# PF3D7_1017500 (Myosin essential light chain ELC), Plasmodium falciparum

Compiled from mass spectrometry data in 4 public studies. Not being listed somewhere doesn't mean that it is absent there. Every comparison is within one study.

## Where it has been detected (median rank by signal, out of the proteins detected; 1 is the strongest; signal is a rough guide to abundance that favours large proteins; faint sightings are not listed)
  cultured cells (Plasmodium falciparum with Homo sapiens) [no. 760 of 2500 (1 study)]
  gametocytes [no. 1100 of 4300 (1 study)]
  cultured cells [no. 1500 of 3800 (2 studies, 1400 to 1600)]

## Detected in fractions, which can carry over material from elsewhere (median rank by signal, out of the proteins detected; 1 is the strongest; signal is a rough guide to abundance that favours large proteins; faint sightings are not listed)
  gametocytes, 25-35% sucrose fraction [no. 420 of 1600 (1 study)]

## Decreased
  Plasmodium falciparum gametocytes in cultured human red blood cells; GD1 knockout vs wild type, day 3: 1.6× (n=5)